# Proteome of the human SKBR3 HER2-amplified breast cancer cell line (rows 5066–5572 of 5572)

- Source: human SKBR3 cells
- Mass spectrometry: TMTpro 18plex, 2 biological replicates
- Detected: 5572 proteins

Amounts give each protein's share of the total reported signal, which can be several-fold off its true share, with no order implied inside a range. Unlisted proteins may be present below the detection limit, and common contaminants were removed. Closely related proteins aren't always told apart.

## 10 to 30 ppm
Gene name	Accession
ABCC11	Q96J66
ABHD13	Q7L211
ADCY6	O43306
AGPAT5	Q9NUQ2
AGR3	Q8TD06
AHCYL2	Q96HN2
AIFM2	Q9BRQ8
AKAP11	Q9UKA4
AKR1C3	P42330
AKT3	Q9Y243
ALDH1L1	O75891
AMOTL2	Q9Y2J4
ANAPC16	Q96DE5
ANK2	Q01484
ANKLE2	Q86XL3
ANKRD27	Q96NW4
ANO6	Q4KMQ2
ANTXR2	P58335
AP1S2	P56377
AP2S1	P53680
AP3M2	P53677
APOBEC3C	Q9NRW3
APOBEC3F	Q8IUX4
APPBP2	Q92624
ARHGEF5	Q12774
ARL2BP	Q9Y2Y0
ASF1A	Q9Y294
ATF1	P18846
ATF7	P17544
ATP11A	P98196
ATP11C	Q8NB49
ATP13A3	Q9H7F0
ATP6V0A2	Q9Y487
ATP6V0A4	Q9HBG4
ATRIP	Q8WXE1
B2M	P61769
BIN3	Q9NQY0
BIRC5	O15392
BMP2K	Q9NSY1
BPGM	P07738
BRF1	Q92994
BRI3BP	Q8WY22
BRIP1	Q9BX63
C14orf119	Q9NWQ9
C19orf25	Q9UFG5
C1orf52	Q8N6N3
C8orf33	Q9H7E9
CADPS2	Q86UW7
CALCOCO2	Q13137
CAMK2B	Q13554
CAMKK2	Q96RR4
CARD14	Q9BXL6
CASP4	P49662
CCDC90B	Q9GZT6
CD276	Q5ZPR3
CD320	Q9NPF0
CDKN2AIPNL	Q96HQ2
CDKN2C	P42773
CDS2	O95674
CENPE	Q02224
CENPS	Q8N2Z9
CENPU	Q71F23
CEP250	Q9BV73
CEP41	Q9BYV8
CEP57	Q86XR8
CERS5	Q8N5B7
CFAP298	P57076
CHAC2	Q8WUX2
CHD9	Q3L8U1
CHLSN	Q9BRJ6
CHM	P24386
CHML	P26374
CHMP5	Q9NZZ3
CIAO2B	Q9Y3D0
CKAP2L	Q8IYA6
CLCA2	Q9UQC9
CLGN	O14967
CLK1	P49759
CLK3	P49761
CLN5	O75503
CNOT6L	Q96LI5
COL7A1	Q02388
COL8A1	P27658
COQ10B	Q9H8M1
COX6B1	P14854
CPNE2	Q96FN4
CREG1	O75629
CSNK1D	P48730
CSTF2T	Q9H0L4
CTSH	P09668
CTSZ	Q9UBR2
CXADR	P78310
CXXC1	Q9P0U4
CYB561	P49447
CYP1A1	P04798
DCAKD	Q8WVC6
DCP2	Q8IU60
DCTN5	Q9BTE1
DMD	P11532
DMXL2	Q8TDJ6
DNAJB4	Q9UDY4
DNMT3A	Q9Y6K1
DNMT3B	Q9UBC3
DOCK10	Q96BY6
DOCK6	Q96HP0
DPM3	Q9P2X0
DSN1	Q9H410
DTX3L	Q8TDB6
DVL1	O14640
DVL2	O14641
EHD3	Q9NZN3
ELL	P55199
ELMO3	Q96BJ8
ELP4	Q96EB1
EMC2	Q15006
EMC4	Q5J8M3
EMC8	O43402
EMD	P50402
EML3	Q32P44
ERAP2	Q6P179
ERH	P84090
ERO1B	Q86YB8
ETS1	P14921
EXOSC8	Q96B26
EXPH5	Q8NEV8
EZH2	Q15910
F3	P13726
FAM107B	Q9H098
FAM20C	Q8IXL6
FAM234A	Q9H0X4
FAM241B	Q96D05
FANCG	O15287
FASTKD3	Q14CZ7
FAT3	Q8TDW7
FBXO6	Q9NRD1
FBXW11	Q9UKB1
FBXW2	Q9UKT8
FHIP1B	Q8N612
FHIP2B	Q86V87
FKBPL	Q9UIM3
FLVCR1	Q9Y5Y0
FOSL2	P15408
FOXO3	O43524
FRG1	Q14331
FRK	P42685
FRMD6	Q96NE9
FUS	P35637
FXN	Q16595
GABARAP	O95166
GALNT1	Q10472
GEMIN6	Q8WXD5
GLIPR1	P48060
GMEB2	Q9UKD1
GMNN	O75496
GOLGA7	Q7Z5G4
GOLT1B	Q9Y3E0
GON4L	Q3T8J9
GPAT4	Q86UL3
GPBP1L1	Q9HC44
GPX4	P36969
GSDMD	P57764
GSTT2B	P0CG30
GTF3C3	Q9Y5Q9
GTPBP6	O43824
GUF1	Q8N442
H6PD	O95479
HAUS1	Q96CS2
HAUS3	Q68CZ6
HEATR6	Q6AI08
HERPUD1	Q15011
HGD	Q93099
HIF1AN	Q9NWT6
HIRIP3	Q9BW71
HLA-C	P10321
HMG20A	Q9NP66
HMGCL	P35914
HSPA2	P54652
HYPK	Q9NX55
IER3IP1	Q9Y5U9
IFIT3	O14879
IFRD2	Q12894
IL1RAP	Q9NPH3
IMPA2	O14732
IMPACT	Q9P2X3
IQSEC1	Q6DN90
IQSEC2	Q5JU85
IRX5	P78411
ISY1	Q9ULR0
ITPRIP	Q8IWB1
IVNS1ABP	Q9Y6Y0
JADE2	Q9NQC1
KAT7	O95251
KAT8	Q9H7Z6
KATNA1	O75449
KATNB1	Q9BVA0
KIF20A	O95235
KLC3	Q6P597
KTI12	Q96EK9
LAMTOR3	Q9UHA4
LARP1B	Q659C4
LPIN2	Q92539
LRRC8C	Q8TDW0
LSM1	O15116
LSM14A	Q8ND56
LZTS2	Q9BRK4
MAF1	Q9H063
MAGEC2	Q9UBF1
MAGED1	Q9Y5V3
MAP3K11	Q16584
MAP4K2	Q12851
MAP4K5	Q9Y4K4
MAP7D1	Q3KQU3
MAPK12	P53778
MAPK8IP3	Q9UPT6
MAPRE2	Q15555
MB21D2	Q8IYB1
MEA1	Q16626
MED10	Q9BTT4
MED22	Q15528
MEGF9	Q9H1U4
MET	P08581
METTL18	O95568
METTL4	Q8N3J2
METTL5	Q9NRN9
MINK1	Q8N4C8
MIS12	Q9H081
MLLT1	Q03111
MMGT1	Q8N4V1
MPPE1	Q53F39
MPV17	P39210
MRPS10	P82664
MSANTD2	Q6P1R3
MSI1	O43347
MSRB2	Q9Y3D2
MT-CYB	P00156
MTA3	Q9BTC8
MTARC2	Q969Z3
MTHFS	P49914
MZT1	Q08AG7
NBR1	Q14596
NCK2	O43639
NDOR1	Q9UHB4
NDUFAF6	Q330K2
NEXN	Q0ZGT2
NF2	P35240
NFIB	O00712
NFKBIE	O00221
NMT2	O60551
NOP16	Q9Y3C1
NPEPL1	Q8NDH3
NPM3	O75607
NR2C2	P49116
NR2C2AP	Q86WQ0
NR2F2	P24468
NRAS	P01111
NUDT9	Q9BW91
OCLN	Q16625
OSBPL11	Q9BXB4
OSBPL6	Q9BZF3
OVCA2	Q8WZ82
OXR1	Q8N573
P3H4	Q92791
PACS2	Q86VP3
PACSIN1	Q9BY11
PACSIN3	Q9UKS6
PAK1	Q13153
PCBP3	P57721
PDK2	Q15119
PDLIM2	Q96JY6
PEAK1	Q9H792
PEX19	P40855
PGGT1B	P53609
PHLDA3	Q9Y5J5
PIBF1	Q8WXW3
PIGN	O95427
PIGU	Q9H490
PIK3CB	P42338
PIN4	Q9Y237
PIP4P1	Q86T03
PLD2	O14939
PLK1	P53350
PLPP6	Q8IY26
PNISR	Q8TF01
PNPLA4	P41247
POLE3	Q9NRF9
POLR2J	P52435
POMK	Q9H5K3
POTEJ	P0CG39
PPP2CB	P62714
PPP2R2D	Q66LE6
PPP3CB	P16298
PPP3CC	P48454
PRKACB	P22694
PRKAG2	Q9UGJ0
PRPF38B	Q5VTL8
PRPF39	Q86UA1
PSMB8	P28062
PTK6	Q13882
PTP4A2	Q12974
PYCARD	Q9ULZ3
RAB11FIP5	Q9BXF6
RAB12	Q6IQ22
RAB27A	P51159
RAB2B	Q8WUD1
RAB43	Q86YS6
RABIF	P47224
RAC2	P15153
RAD51B	O15315
RAI1	Q7Z5J4
RANBP10	Q6VN20
RBFA	Q8N0V3
RBM8A	Q9Y5S9
REPS2	Q8NFH8
RFXANK	O14593
RHOF	Q9HBH0
RIC8B	Q9NVN3
RILPL1	Q5EBL4
RMND5B	Q96G75
RNF170	Q96K19
RNF2	Q99496
RPL22L1	Q6P5R6
RPL36AL	Q969Q0
RPS6KB2	Q9UBS0
RPUSD2	Q8IZ73
RRAS	P10301
RTTN	Q86VV8
RWDD1	Q9H446
SBNO2	Q9Y2G9
SCAF4	O95104
SCAF8	Q9UPN6
SCAMP1	O15126
SCAMP2	O15127
SCAPER	Q9BY12
SENP3	Q9H4L4
SEPSECS	Q9HD40
SETD7	Q8WTS6
SF3B4	Q15427
SGF29	Q96ES7
SHKBP1	Q8TBC3
SIAH2	O43255
SLC11A2	P49281
SLC16A1	P53985
SLC25A21	Q9BQT8
SLC29A1	Q99808
SLC2A6	Q9UGQ3
SLC30A9	Q6PML9
SLC35A2	P78381
SLC35F6	Q8N357
SLC37A4	O43826
SLC39A7	Q92504
SLC44A1	Q8WWI5
SLC7A11	Q9UPY5
SLU7	O95391
SMARCAL1	Q9NZC9
SMPD1	P17405
SNAPIN	O95295
SNX25	Q9H3E2
SORBS3	O60504
SOWAHC	Q53LP3
SPC24	Q8NBT2
SPIN1	Q9Y657
SPRY4	Q9C004
SRCAP	Q6ZRS2
SSH1	Q8WYL5
STIM2	Q9P246
STK36	Q9NRP7
STK4	Q13043
STRN4	Q9NRL3
STX6	O43752
STYX	Q8WUJ0
SUMF1	Q8NBK3
SUMO3	P55854
SUMO4	Q6EEV6
TAF3	Q5VWG9
TAMM41	Q96BW9
TBC1D30	Q9Y2I9
TBC1D8B	Q0IIM8
TCEA3	O75764
TEAD3	Q99594
TENM3	Q9P273
TIMM21	Q9BVV7
TIMP2	P16035
TLE1	Q04724
TMEM132A	Q24JP5
TMEM167A	Q8TBQ9
TMEM208	Q9BTX3
TMEM230	Q96A57
TMSB10	P63313
TMX4	Q9H1E5
TNIP1	Q15025
TNKS	O95271
TONSL	Q96HA7
TOR3A	Q9H497
TRIM4	Q9C037
TSC1	Q92574
TSEN15	Q8WW01
TSPAN14	Q8NG11
TST	Q16762
TTC3	P53804
TTC7A	Q9ULT0
TTN	Q8WZ42
TUBA1A	Q71U36
TUBAL3	A6NHL2
UBAP1	Q9NZ09
UBASH3B	Q8TF42
UBE2A	P49459
UBE2D3	P61077
UBE2L6	O14933
UBE2V1	Q13404
VAMP2	P63027
WASF1	Q92558
XIAP	P98170
YIPF4	Q9BSR8
YJU2B	P13994
ZBTB11	O95625
ZDHHC3	Q9NYG2
ZHX3	Q9H4I2
ZNF280D	Q6N043
ZNF281	Q9Y2X9
ZNF346	Q9UL40
ZNF592	Q92610

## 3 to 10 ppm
Gene	Protein id
ADSS1	Q8N142
AGAP3	Q96P47
AKR1C1	Q04828
ATF2	P15336
ATP2B3	Q16720
ATXN7L3B	Q96GX2
BOD1	Q96IK1
C12orf57	Q99622
CCDC9B	Q6ZUT6
CDK11A	Q9UQ88
CDKL1	Q00532
CENPV	Q7Z7K6
CENPX	A8MT69
CEP164	Q9UPV0
CTAGE1	Q96RT6
CTAGE8	P0CG41
DOHH	Q9BU89
DPYSL3	Q14195
DYSF	O75923
EPHB4	P54760
FBLL1	A6NHQ2
FBXL2	Q9UKC9
GCAT	O75600
GLS2	Q9UI32
GNAI3	P08754
GNB4	Q9HAV0
GRB10	Q13322
H3-4	Q16695
HAUS8	Q9BT25
HDGFL3	Q9Y3E1
HMGN5	P82970
HOMER1	Q86YM7
IRX2	Q9BZI1
KATNAL1	Q9BW62
KHDRBS3	O75525
KIF13A	Q9H1H9
KLC4	Q9NSK0
KLF5	Q13887
MAGEB2	O15479
MAPT	P10636
MMP24OS	A0A0U1RRL7
MPP2	Q14168
MRPL10	Q7Z7H8
NDEL1	Q9GZM8
NUMB	P49757
NUMBL	Q9Y6R0
OSBP2	Q969R2
PGK2	P07205
PIK3CD	O00329
POLE4	Q9NR33
PPFIA3	O75145
PRKAR1B	P31321
PRKCZ	Q05513
RAB3D	O95716
RABEPK	Q7Z6M1
RAPGEF2	Q9Y4G8
RASA2	Q15283
RBMS1	P29558
RING1	Q06587
RPL36A	P83881
RSBN1	Q5VWQ0
RTN1	Q16799
SAMD9L	Q8IVG5
SH3BP5L	Q7L8J4
SKA3	Q8IX90
SLC12A6	Q9UHW9
SNRPB2	P08579
SNRPD1	P62314
STX10	O60499
TOP1MT	Q969P6
TRMT61A	Q96FX7
TSC22D1	Q15714
TSC22D2	O75157
TUBB1	Q9H4B7
UBE2D2	P62837
UBE2E2	Q96LR5
USP11	P51784
VAMP3	Q15836
YY2	O15391
ZFAND1	Q8TCF1
ZMIZ1	Q9ULJ6
ZMIZ2	Q8NF64
ZNF330	Q9Y3S2
ZNF532	Q9HCE3

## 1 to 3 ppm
Gene name	Accession
RAB11A	P62491
TUBB8	Q3ZCM7